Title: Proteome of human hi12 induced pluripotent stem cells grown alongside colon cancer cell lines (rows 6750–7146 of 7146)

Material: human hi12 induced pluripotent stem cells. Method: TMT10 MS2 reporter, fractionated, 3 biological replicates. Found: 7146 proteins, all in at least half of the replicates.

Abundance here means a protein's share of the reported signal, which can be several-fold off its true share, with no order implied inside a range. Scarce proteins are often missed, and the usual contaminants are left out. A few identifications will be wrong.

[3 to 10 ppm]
- A0A1W2PRB8 – Cofactor required for Sp1 transcriptional activation subunit 6
- ABAT – 4-aminobutyrate aminotransferase, mitochondrial [P80404]
- ABCC5 – ATP-binding cassette sub-family C member 5 [O15440]
- ACP6 – Lysophosphatidic acid phosphatase type 6 [Q9NPH0]
- ACSM3 – Acyl-coenzyme A synthetase ACSM3, mitochondrial [Q53FZ2]
- ACTR3B – Actin-related protein 3B [Q9P1U1]
- ADAP1 – Arf-GAP with dual PH domain-containing protein 1 [O75689]
- ADGRG1 – Adhesion G-protein coupled receptor G1 [Q9Y653]
- ADGRL2 – Adhesion G protein-coupled receptor L2 [O95490]
- AGPAT4 – 1-acyl-sn-glycerol-3-phosphate acyltransferase delta [Q9NRZ5]
- AHDC1 – Transcription factor Gibbin [Q5TGY3]
- AHR – Aryl hydrocarbon receptor [P35869]
- AKIRIN1/AKIRIN2 – Akirin-1 [Q9H9L7]
- ALKBH1 – Nucleic acid dioxygenase ALKBH1 [Q13686]
- ALKBH7 – Alpha-ketoglutarate-dependent dioxygenase alkB homolog 7, mitochondrial [Q9BT30]
- AMDHD2 – N-acetylglucosamine-6-phosphate deacetylase [Q9Y303]
- AMMECR1 – Nuclear protein AMMECR1 [Q9Y4X0]
- ANGEL2 – Protein angel homolog 2 [Q5VTE6]
- ANKRD44 – Serine/threonine-protein phosphatase 6 regulatory ankyrin repeat subunit B [Q8N8A2]
- APBB1 – Amyloid beta precursor protein binding family B member 1 [O00213]
- ARID5B – AT-rich interactive domain-containing protein 5B [Q14865]
- ARRB1 – Beta-arrestin-1 [P49407]
- ATP7A – Copper-transporting ATPase 1 [Q04656]
- ATP9A – Probable phospholipid-transporting ATPase IIA [O75110]
- AXIN1 – Axin-1 [O15169]
- BAD – Bcl2-associated agonist of cell death [Q92934]
- BBS4 – BBSome complex member BBS4 [Q96RK4]
- BCL7C – B-cell CLL/lymphoma 7 protein family member C [Q8WUZ0]
- BLOC1S3 – Biogenesis of lysosome-related organelles complex 1 subunit 3 [Q6QNY0]
- BLOC1S5 – Biogenesis of lysosome-related organelles complex 1 subunit 5 [Q8TDH9]
- BRWD3 – Bromodomain and WD repeat-containing protein 3 [Q6RI45]
- C11orf54 – Ester hydrolase C11orf54 [Q9H0W9]
- C2CD2L – Phospholipid transfer protein C2CD2L [O14523]
- C3orf38 – Uncharacterized protein C3orf38 [Q5JPI3]
- CAVIN3 – Caveolae-associated protein 3 [Q969G5]
- CBR4 – 3-oxoacyl-[acyl-carrier-protein] reductase [Q8N4T8]
- CCDC102A – Coiled-coil domain-containing protein 102A [Q96A19]
- CCDC32 – Coiled-coil domain-containing protein 32 [Q9BV29]
- CCDC80 – Coiled-coil domain-containing protein 80 [Q76M96]
- CCDC92 – Coiled-coil domain-containing protein 92 [Q53HC0]
- CD109 – CD109 antigen [Q6YHK3]
- CDC26 – Anaphase-promoting complex subunit CDC26 [Q8NHZ8]
- CDK14 – Cyclin-dependent kinase 14 [O94921]
- CDKN1B – Cyclin-dependent kinase inhibitor 1B [P46527]
- CDS2 – Phosphatidate cytidylyltransferase 2 [O95674]
- CEP152 – Centrosomal protein of 152 kDa [O94986]
- CEP63 – Centrosomal protein of 63 kDa [Q96MT8]
- CES2 – Cocaine esterase [O00748]
- CHTF8 – Chromosome transmission fidelity protein 8 homolog [P0CG13]
- CIBAR1 – CBY1-interacting BAR domain-containing protein 1 [A1XBS5]
- CLCN3 – H(+)/Cl(-) exchange transporter 3 [P51790]
- CLEC16A – Protein CLEC16A [Q2KHT3]
- CLEC3B – Tetranectin [P05452]
- CMC4 – Cx9C motif-containing protein 4 [P56277]
- COL4A5 – Collagen alpha-5(IV) chain [P29400]
- COL6A2 – Collagen alpha-2(VI) chain [P12110]
- COMMD2 – COMM domain-containing protein 2 [Q86X83]
- COQ6 – Coenzyme Q6, monooxygenase [G3V2L5]
- CPNE2 – Copine-2 [Q96FN4]
- CRIM1 – Cysteine-rich motor neuron 1 protein [Q9NZV1]
- CRY1 – Cryptochrome-1 [Q16526]
- CTDSP1/CTDSPL – Carboxy-terminal domain RNA polymerase II polypeptide A small phosphatase 1 [Q9GZU7]
- CTDSP2 – Carboxy-terminal domain RNA polymerase II polypeptide A small phosphatase 2 [O14595]
- CXXC5 – CXXC-type zinc finger protein 5 [Q7LFL8]
- CYSTM1 – Cysteine-rich and transmembrane domain-containing protein 1 [Q9H1C7]
- D2HGDH – D-2-hydroxyglutarate dehydrogenase, mitochondrial [Q8N465]
- DCUN1D4 – DCN1-like protein 4 [Q92564]
- DDHD1 – Phospholipase DDHD1 [Q8NEL9]
- DDHD2 – Triacylglycerol hydrolase DDHD2 [O94830]
- DEF8 – Differentially expressed in FDCP 8 homolog [Q6ZN54]
- DGCR2 – Integral membrane protein DGCR2/IDD [P98153]
- DGKE – Diacylglycerol kinase epsilon [P52429]
- DHRS3 – Short-chain dehydrogenase/reductase 3 [O75911]
- DHX32 – Putative pre-mRNA-splicing factor ATP-dependent RNA helicase DHX32 [Q7L7V1]
- DOCK5 – Dedicator of cytokinesis protein 5 [Q9H7D0]
- DOT1L – Histone-lysine N-methyltransferase, H3 lysine-79 specific [Q8TEK3]
- DTX2 – Probable E3 ubiquitin-protein ligase DTX2 [Q86UW9]
- DYNC2LI1 – Cytoplasmic dynein 2 light intermediate chain 1 [Q8TCX1]
- EEIG2 – EEIG family member 2 [Q5T8I3]
- EEPD1 – Endonuclease/exonuclease/phosphatase family domain-containing protein 1 [Q7L9B9]
- EIF4E3 – Eukaryotic translation initiation factor 4E type 3 [Q8N5X7]
- ENDOG – Endonuclease G, mitochondrial [Q14249]
- ENG – Endoglin [P17813]
- ENTPD5 – Nucleoside diphosphate phosphatase ENTPD5 [O75356]
- EPHB1 – Ephrin type-B receptor 1 [P54762]
- EPHB2 – Ephrin type-B receptor 2 [P29323]
- ERAP2 – Endoplasmic reticulum aminopeptidase 2 [Q6P179]
- ERBB4 – Receptor tyrosine-protein kinase erbB-4 [Q15303]
- ERCC8 – DNA excision repair protein ERCC-8 [Q13216]
- ETS1 – Protein C-ets-1 [P14921]
- EVI5L – EVI5-like protein [Q96CN4]
- FAM83F – Protein FAM83F [Q8NEG4]
- FAM8A1 – Protein FAM8A1 [Q9UBU6]
- FBXL12 – F-box/LRR-repeat protein 12 [Q9NXK8]
- FBXL15 – F-box/LRR-repeat protein 15 [Q9H469]
- FCHSD2 – F-BAR and double SH3 domains protein 2 [O94868]
- FGFR1 – Fibroblast growth factor receptor 1 [P11362]
- FNTB – Protein farnesyltransferase subunit beta [P49356]
- FSD1L – FSD1-like protein [Q9BXM9]
- GDPD1 – Lysophospholipase D GDPD1 [Q8N9F7]
- GPR89B/GPR89A – Golgi pH regulator B [P0CG08]
- GSK3A – Glycogen synthase kinase-3 alpha [P49840]
- HELZ2 – 3'-5' exoribonuclease HELZ2 [Q9BYK8]
- HSBP1 – Heat shock factor-binding protein 1 [O75506]
- IDO1 – Indoleamine 2,3-dioxygenase 1 [P14902]
- IFIT3 – Interferon-induced protein with tetratricopeptide repeats 3 [O14879]
- IFT20 – Intraflagellar transport protein 20 homolog [Q8IY31]
- IGFBP4 – Insulin-like growth factor-binding protein 4 [P22692]
- IMPACT – Protein IMPACT [Q9P2X3]
- INIP – SOSS complex subunit C [Q9NRY2]
- IRS2 – Insulin receptor substrate 2 [Q9Y4H2]
- ITPKA – Inositol-trisphosphate 3-kinase A [P23677]
- JAGN1 – Protein jagunal homolog 1 [Q8N5M9]
- JCAD – Junctional cadherin 5-associated protein [Q9P266]
- JMJD4 – 2-oxoglutarate and iron-dependent oxygenase JMJD4 [Q9H9V9]
- KBTBD2 – Kelch repeat and BTB domain-containing protein 2 [Q8IY47]
- KDM4B – Lysine-specific demethylase 4B [O94953]
- KHK – Ketohexokinase [P50053]
- KIAA0513 – Uncharacterized protein KIAA0513 [O60268]
- KIAA1191 – Putative monooxygenase p33MONOX [Q96A73]
- KIRREL1 – Kin of IRRE-like protein 1 [Q96J84]
- KLC3 – Kinesin light chain 3 [Q6P597]
- KMT2E – Inactive histone-lysine N-methyltransferase 2E [Q8IZD2]
- LEPROTL1 – Leptin receptor overlapping transcript-like 1 [O95214]
- LHPP – Phospholysine phosphohistidine inorganic pyrophosphate phosphatase [Q9H008]
- LIG4 – DNA ligase 4 [P49917]
- LIX1L – LIX1-like protein [Q8IVB5]
- LRP10 – Low-density lipoprotein receptor-related protein 10 [Q7Z4F1]
- LRP5 – Low-density lipoprotein receptor-related protein 5 [O75197]
- LSM11 – U7 snRNA-associated Sm-like protein LSm11 [P83369]
- LTBP3 – Latent-transforming growth factor beta-binding protein 3 [Q9NS15]
- MACIR – Macrophage immunometabolism regulator [Q96GV9]
- MAF1 – Repressor of RNA polymerase III transcription MAF1 homolog [Q9H063]
- MAN2A2 – Alpha-mannosidase 2x [P49641]
- MAP4K2 – Mitogen-activated protein kinase kinase kinase kinase 2 [Q12851]
- MAPK12 – Mitogen-activated protein kinase 12 [P53778]
- MAPKAP1 – Target of rapamycin complex 2 subunit MAPKAP1 [Q9BPZ7]
- MAST2 – Microtubule-associated serine/threonine-protein kinase 2 [Q6P0Q8]
- MCEE – Methylmalonyl-CoA epimerase, mitochondrial [Q96PE7]
- MDM4 – Protein Mdm4 [O15151]
- MED13L – Mediator of RNA polymerase II transcription subunit 13-like [Q71F56]
- MED26 – Mediator of RNA polymerase II transcription subunit 26 [O95402]
- MELTF – Melanotransferrin [P08582]
- METAP1D – Methionine aminopeptidase 1D, mitochondrial [Q6UB28]
- MEX3C – RNA-binding E3 ubiquitin-protein ligase MEX3C [Q5U5Q3]
- MLLT11 – Protein AF1q [Q13015]
- MPV17 – Mitochondrial inner membrane protein Mpv17 [P39210]
- MROH1 – Maestro heat-like repeat-containing protein family member 1 [Q8NDA8]
- MST1R – Macrophage-stimulating protein receptor [Q04912]
- MT1M – Metallothionein-1M [Q8N339]
- MT1X – Metallothionein-1X [P80297]
- MTURN – Maturin [Q8N3F0]
- MTUS1 – Microtubule-associated tumor suppressor 1 [Q9ULD2]
- MYRF – Myelin regulatory factor [Q9Y2G1]
- NAAA – N-acylethanolamine-hydrolyzing acid amidase [Q02083]
- NADK – NAD kinase [O95544]
- NAGLU – Alpha-N-acetylglucosaminidase [P54802]
- NANP – N-acylneuraminate-9-phosphatase [Q8TBE9]
- NCOA7 – Nuclear receptor coactivator 7 [Q8NI08]
- NCR3LG1 – Natural cytotoxicity triggering receptor 3 ligand 1 [Q68D85]
- NDRG1 – Protein NDRG1 [Q92597]
- NIPSNAP3A/NIPSNAP3B – Protein NipSnap homolog 3A [Q9UFN0]
- NMT2 – Glycylpeptide N-tetradecanoyltransferase 2 [O60551]
- NPRL3 – GATOR1 complex protein NPRL3 [Q12980]
- NRP2 – Neuropilin-2 [O60462]
- NT5E – 5'-nucleotidase [P21589]
- NTAQ1 – Protein N-terminal glutamine amidohydrolase [Q96HA8]
- NUBP2 – Cytosolic Fe-S cluster assembly factor NUBP2 [Q9Y5Y2]
- OTUD3 – OTU domain-containing protein 3 [Q5T2D3]
- PCBP4 – Poly(rC)-binding protein 4 [P57723]
- PDE8A – High affinity cAMP-specific and IBMX-insensitive 3',5'-cyclic phosphodiesterase 8A [O60658]
- PDGFRB – Platelet-derived growth factor receptor beta [P09619]
- PELI1 – E3 ubiquitin-protein ligase pellino homolog 1 [Q96FA3]
- PHAF1 – Phagosome assembly factor 1 [Q9BSU1]
- PHLDA2 – Pleckstrin homology-like domain family A member 2 [Q53GA4]
- PIGQ – Phosphatidylinositol N-acetylglucosaminyltransferase subunit Q [Q9BRB3]
- PIK3AP1 – Phosphoinositide 3-kinase adapter protein 1 [Q6ZUJ8]
- PITPNM1 – Membrane-associated phosphatidylinositol transfer protein 1 [O00562]
- PLD2 – Phospholipase D2 [O14939]
- PLK4 – Serine/threonine-protein kinase PLK4 [O00444]
- PNKD – Probable thioesterase PNKD [Q8N490]
- POMGNT1 – Protein O-linked-mannose beta-1,2-N-acetylglucosaminyltransferase 1 [Q8WZA1]
- POT1 – Protection of telomeres protein 1 [Q9NUX5]
- PPP1R16A – Protein phosphatase 1 regulatory subunit 16A [Q96I34]
- PPP1R17 – Protein phosphatase 1 regulatory subunit 17 [O96001]
- PRDM11 – PR domain-containing protein 11 [Q9NQV5]
- PRELID3B – PRELI domain containing protein 3B [Q9Y3B1]
- PTCD2 – Pentatricopeptide repeat-containing protein 2, mitochondrial [Q8WV60]
- R3HDM4 – R3H domain-containing protein 4 [Q96D70]
- RAB27A – Ras-related protein Rab-27A [P51159]
- RASA4/RASA4B – Ras GTPase-activating protein 4 [O43374]
- RASSF1 – Ras association domain-containing protein 1 [Q9NS23]
- RFX5 – DNA-binding protein RFX5 [P48382]
- RHOF – Rho-related GTP-binding protein RhoF [Q9HBH0]
- RIPK3 – Receptor-interacting serine/threonine-protein kinase 3 [Q9Y572]
- RMND5B – E3 ubiquitin-protein transferase RMND5B [Q96G75]
- RNF8 – E3 ubiquitin-protein ligase RNF8 [O76064]
- RPS6KC1 – Ribosomal protein S6 kinase delta-1 [Q96S38]
- RUNDC1 – RUN domain-containing protein 1 [Q96C34]
- RUNX1 – Runt-related transcription factor 1 [Q01196]
- RUNX2/RUNX3 – Runt-related transcription factor 2 [Q13950]
- RUSC1 – AP-4 complex accessory subunit RUSC1 [Q9BVN2]
- SAMD1 – Sterile alpha motif domain-containing protein 1 [Q6SPF0]
- SAT2 – Thialysine N-epsilon-acetyltransferase [Q96F10]
- SBSPON – Somatomedin-B and thrombospondin type-1 domain-containing protein [Q8IVN8]
- SELENON – Selenoprotein N [Q9NZV5]
- SENP2 – Sentrin-specific protease 2 [Q9HC62]
- SERF1A – Small EDRK-rich factor 1 [O75920]
- SETD1B – Histone-lysine N-methyltransferase SETD1B [Q9UPS6]
- SF3B5 – Splicing factor 3B subunit 5 [Q9BWJ5]
- SFXN4 – Sideroflexin-4 [Q6P4A7]
- SGK2 – Serine/threonine-protein kinase Sgk2 [Q9HBY8]
- SH2B1 – SH2B adapter protein 1 [Q9NRF2]
- SH3BP5 – SH3 domain-binding protein 5 [O60239]
- SH3GL3 – Endophilin-A3 [Q99963]
- SH3PXD2A – SH3 and PX domain-containing protein 2A [Q5TCZ1]
- SHFL – Shiftless antiviral inhibitor of ribosomal frameshifting protein [Q9NUL5]
- SIGMAR1 – Sigma non-opioid intracellular receptor 1 [Q99720]
- SLC12A9 – Solute carrier family 12 member 9 [Q9BXP2]
- SLC31A1 – High affinity copper uptake protein 1 [O15431]
- SNX13 – Sorting nexin-13 [Q9Y5W8]
- SPA17 – Sperm surface protein Sp17 [Q15506]
- SPATA2 – Spermatogenesis-associated protein 2 [Q9UM82]
- SS18L1 – Calcium-responsive transactivator [O75177]
- SSH1 – Protein phosphatase Slingshot homolog 1 [Q8WYL5]
- ST6GAL1 – Beta-galactoside alpha-2,6-sialyltransferase 1 [P15907]
- STC2 – Stanniocalcin-2 [O76061]
- STK11IP – Serine/threonine-protein kinase 11-interacting protein [Q8N1F8]
- STX10 – Syntaxin-10 [O60499]
- STYX – Serine/threonine/tyrosine-interacting protein [Q8WUJ0]
- SUCO – SUN domain-containing ossification factor [Q9UBS9]
- SUPT20H – Transcription factor SPT20 homolog [Q8NEM7]
- TAGLN3 – Transgelin-3 [Q9UI15]
- TBCEL – Tubulin-specific chaperone cofactor E-like protein [Q5QJ74]
- TBL1X – F-box-like/WD repeat-containing protein TBL1X [O60907]
- TCEAL2 – Transcription elongation factor A protein-like 2 [Q9H3H9]
- TCIRG1 – V-type proton ATPase 116 kDa subunit a 3 [Q13488]
- TGFB1I1 – Transforming growth factor beta-1-induced transcript 1 protein [O43294]
- TGFBI – Transforming growth factor-beta-induced protein ig-h3 [Q15582]
- THAP4 – Peroxynitrite isomerase THAP4 [Q8WY91]
- THTPA – Thiamine-triphosphatase [Q9BU02]
- TIAM1 – Rho guanine nucleotide exchange factor TIAM1 [Q13009]
- TK2 – Thymidine kinase 2, mitochondrial [O00142]
- TMEM263 – Transmembrane protein 263 [Q8WUH6]
- TMEM63A – Mechanosensitive cation channel TMEM63A [O94886]
- TMEM87B – Transmembrane protein 87B [Q96K49]
- TNFRSF10D – Tumor necrosis factor receptor superfamily member 10D [Q9UBN6]
- TOR3A – Torsin-3A [Q9H497]
- TP53I11 – Tumor protein p53-inducible protein 11 [E9PNB3]
- TPP1 – Tripeptidyl-peptidase 1 [O14773]
- TPRG1L – Tumor protein p63-regulated gene 1-like protein [Q5T0D9]
- TRAF4 – TNF receptor-associated factor 4 [Q9BUZ4]
- TRIM35 – E3 ubiquitin-protein ligase TRIM35 [Q9UPQ4]
- TTC12 – Tetratricopeptide repeat protein 12 [Q9H892]
- TULP3 – Tubby-related protein 3 [O75386]
- TXNDC15 – Thioredoxin domain-containing protein 15 [Q96J42]
- UBE2A – Ubiquitin-conjugating enzyme E2 A [P49459]
- UBXN2B – UBX domain-containing protein 2B [Q14CS0]
- UMAD1 – UBAP1-MVB12-associated (UMA)-domain containing protein 1 [C9J7I0]
- UNC13D – Protein unc-13 homolog D [Q70J99]
- USP40 – Ubiquitin carboxyl-terminal hydrolase 40 [Q9NVE5]
- UTY – Histone demethylase UTY [O14607]
- VAMP2 – Vesicle-associated membrane protein 2 [P63027]
- WASHC3 – WASH complex subunit 3 [Q9Y3C0]
- WDFY3 – WD repeat and FYVE domain-containing protein 3 [Q8IZQ1]
- WDR19 – WD repeat-containing protein 19 [Q8NEZ3]
- XYLB – Xylulose kinase [O75191]
- YIPF3 – Protein YIPF3 [Q9GZM5]
- YIPF6 – Protein YIPF6 [Q96EC8]
- YJU2B – Probable splicing factor YJU2B [P13994]
- ZBTB38 – Zinc finger and BTB domain-containing protein 38 [Q8NAP3]
- ZFP36L2 – mRNA decay activator protein ZFP36L2 [P47974]
- ZHX3 – Zinc fingers and homeoboxes protein 3 [Q9H4I2]
- ZMAT5 – Zinc finger matrin-type protein 5 [Q9UDW3]
- ZNF12 – Zinc finger protein 12 [P17014]
- ZNF22 – Zinc finger protein 22 [P17026]
- ZNF3 – Zinc finger protein 3 [P17036]
- ZNF385A – Zinc finger protein 385A [Q96PM9]
- ZNF432 – Zinc finger protein 432 [O94892]
- ZNF608 – Zinc finger protein 608 [Q9ULD9]
- ZNF672 – Zinc finger protein 672 [Q499Z4]
- ZNF813 – Zinc finger protein 813 [Q6ZN06]

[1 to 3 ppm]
- ACOX3 – Peroxisomal acyl-coenzyme A oxidase 3 [O15254]
- AKAP11 – A-kinase anchor protein 11 [Q9UKA4]
- ANKRD49 – Ankyrin repeat domain-containing protein 49 [Q8WVL7]
- AP5B1 – AP-5 complex subunit beta-1 [Q2VPB7]
- APOBEC3C – DNA dC->dU-editing enzyme APOBEC-3C [Q9NRW3]
- ARHGAP39 – Rho GTPase-activating protein 39 [Q9C0H5]
- ARHGEF17 – Rho guanine nucleotide exchange factor 17 [Q96PE2]
- ARMC5 – Armadillo repeat-containing protein 5 [Q96C12]
- ASAP3 – Arf-GAP with SH3 domain, ANK repeat and PH domain-containing protein 3 [Q8TDY4]
- ATXN7L2 – Ataxin-7-like protein 2 [Q5T6C5]
- BBS9 – Protein PTHB1 [Q3SYG4]
- BLTP1 – Bridge-like lipid transfer protein family member 1 [Q2LD37]
- BRF1 – Transcription factor IIIB 90 kDa subunit [Q92994]
- C1orf50 – Uncharacterized protein C1orf50 [Q9BV19]
- CAAP1 – Caspase activity and apoptosis inhibitor 1 [Q9H8G2]
- CACNA2D1 – Voltage-dependent calcium channel subunit alpha-2/delta-1 [P54289]
- CD81 – CD81 antigen [P60033]
- CEP68 – Centrosomal protein of 68 kDa [Q76N32]
- CERCAM – Inactive glycosyltransferase 25 family member 3 [Q5T4B2]
- CLGN – Calmegin [O14967]
- CLMN – Calmin [Q96JQ2]
- CRYM – Ketimine reductase mu-crystallin [Q14894]
- DDX11 – ATP-dependent DNA helicase DDX11 [Q96FC9]
- DYNLL2 – Dynein light chain 2, cytoplasmic [Q96FJ2]
- EIF4EBP1 – Eukaryotic translation initiation factor 4E-binding protein 1 [Q13541]
- EIF4EBP2 – Eukaryotic translation initiation factor 4E-binding protein 2 [Q13542]
- FBXO31 – F-box only protein 31 [Q5XUX0]
- FRMD6 – FERM domain-containing protein 6 [Q96NE9]
- GAS2L1 – GAS2-like protein 1 [Q99501]
- GBA2 – Non-lysosomal glucosylceramidase [Q9HCG7]
- GCA – Grancalcin [P28676]
- GNG10 – Guanine nucleotide-binding protein G(I)/G(S)/G(O) subunit gamma-10 [P50151]
- H7C0C1 – ATP synthase peripheral stalk subunit OSCP, mitochondrial
- HASPIN – Serine/threonine-protein kinase haspin [Q8TF76]
- HDAC3 – Histone deacetylase 3 [O15379]
- IFT22 – Intraflagellar transport protein 22 homolog [Q9H7X7]
- ITPR1 – Inositol 1,4,5-trisphosphate-gated calcium channel ITPR1 [Q14643]
- KLHDC10 – Kelch domain-containing protein 10 [Q6PID8]
- LRRC58 – Leucine-rich repeat-containing protein 58 [Q96CX6]
- MANBAL – Protein MANBAL [Q9NQG1]
- MAPKBP1 – Mitogen-activated protein kinase-binding protein 1 [O60336]
- MITD1 – MIT domain-containing protein 1 [Q8WV92]
- MSRB2 – Methionine-R-sulfoxide reductase B2, mitochondrial [Q9Y3D2]
- MT-ND4 – NADH-ubiquinone oxidoreductase chain 4 [P03905]
- MVK – Mevalonate kinase [Q03426]
- NDFIP1 – NEDD4 family-interacting protein 1 [Q9BT67]
- NFKBIA – NF-kappa-B inhibitor alpha [P25963]
- NFYA – Nuclear transcription factor Y subunit alpha [P23511]
- PHKA2 – Phosphorylase b kinase regulatory subunit alpha, liver isoform [P46019]
- PIAS3 – E3 SUMO-protein ligase PIAS3 [Q9Y6X2]
- PIM2 – Serine/threonine-protein kinase pim-2 [Q9P1W9]
- PMM1 – Phosphomannomutase 1 [Q92871]
- PPM1L – Protein phosphatase 1L [Q5SGD2]
- PPP2R3A – Serine/threonine-protein phosphatase 2A regulatory subunit B'' subunit alpha [Q06190]
- PRNP – Major prion protein [P04156]
- PSMG3 – Proteasome assembly chaperone 3 [Q9BT73]
- RAB11FIP2 – Rab11 family-interacting protein 2 [Q7L804]
- RAB28 – Ras-related protein Rab-28 [P51157]
- RALGPS2 – Ras-specific guanine nucleotide-releasing factor RalGPS2 [Q86X27]
- RANGRF – Ran guanine nucleotide release factor [Q9HD47]
- RETREG2 – Reticulophagy regulator 2 [Q8NC44]
- RFLNB – Refilin-B [Q8N5W9]
- RNF141 – RING finger protein 141 [Q8WVD5]
- RNF170 – E3 ubiquitin-protein ligase RNF170 [Q96K19]
- ROGDI – Protein rogdi homolog [Q9GZN7]
- SCAI – Protein SCAI [Q8N9R8]
- SCRN3 – Secernin-3 [Q0VDG4]
- SEC14L2 – SEC14-like protein 2 [O76054]
- SELENOM – Selenoprotein M [Q8WWX9]
- SGCB – Beta-sarcoglycan [Q16585]
- SLC15A4 – Solute carrier family 15 member 4 [Q8N697]
- SLC30A5 – Proton-coupled zinc antiporter SLC30A5 [Q8TAD4]
- SLC9A6 – Sodium/hydrogen exchanger 6 [Q92581]
- SLITRK6 – SLIT and NTRK-like protein 6 [Q9H5Y7]
- SMOC1 – SPARC-related modular calcium-binding protein 1 [Q9H4F8]
- SNRPE – Small nuclear ribonucleoprotein E [P62304]
- SOX9 – Transcription factor SOX-9 [P48436]
- SPNS1 – Protein spinster homolog 1 [Q9H2V7]
- SPP1 – Osteopontin [P10451]
- SUFU – Suppressor of fused homolog [Q9UMX1]
- SUN2 – SUN domain-containing protein 2 [Q9UH99]
- TAPBP – Tapasin [O15533]
- TAPT1 – Transmembrane anterior posterior transformation protein 1 homolog [Q6NXT6]
- TEDC1 – Tubulin epsilon and delta complex protein 1 [Q86SX3]
- TMED8 – Protein TMED8 [Q6PL24]
- TMEM120B – Transmembrane protein 120B [A0PK00]
- TMEM256 – Transmembrane protein 256 [Q8N2U0]
- TMEM63B – Mechanosensitive cation channel TMEM63B [Q5T3F8]
- TTL – Tubulin--tyrosine ligase [Q8NG68]
- TYMP – Thymidine phosphorylase [P19971]
- UBIAD1 – UbiA prenyltransferase domain-containing protein 1 [Q9Y5Z9]
- WDR45 – WD repeat domain phosphoinositide-interacting protein 4 [Q9Y484]
- ZBTB43 – Zinc finger and BTB domain-containing protein 43 [O43298]
- ZNF131 – Zinc finger protein 131 [P52739]
- ZNF141/ZNF519/ZNF732 – Zinc finger protein 141 [Q15928]
- ZNF616 – Zinc finger protein 616 [Q08AN1]

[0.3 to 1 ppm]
- ACOT8 – Acyl-coenzyme A thioesterase 8 [O14734]
- C14orf119 – Uncharacterized protein C14orf119 [Q9NWQ9]
- CCND1 – G1/S-specific cyclin-D1 [P24385]
- CREB1 – Cyclic AMP-responsive element-binding protein 1 [P16220]
- GDPGP1 – GDP-D-glucose phosphorylase 1 [Q6ZNW5]
- IFT43 – Intraflagellar transport protein 43 homolog [Q96FT9]
- IGF2 – Insulin-like growth factor 2 [P01344]
- MARVELD3 – MARVEL domain-containing protein 3 [Q96A59]
- NSMAF – Protein FAN [Q92636]
- PLPP3 – Phospholipid phosphatase 3 [O14495]
- RAB36 – Ras-related protein Rab-36 [O95755]
- RAD51D – DNA repair protein RAD51 homolog 4 [O75771]
- SHISA2 – Protein shisa-2 homolog [Q6UWI4]
- SNX11 – Sorting nexin-11 [Q9Y5W9]
- SRF – Serum response factor [P11831]
- TBC1D23 – TBC1 domain family member 23 [Q9NUY8]
- TMOD2 – Tropomodulin-2 [Q9NZR1]
- YAF2 – YY1-associated factor 2 [Q8IY57]

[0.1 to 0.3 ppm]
- LUM – Lumican [P51884]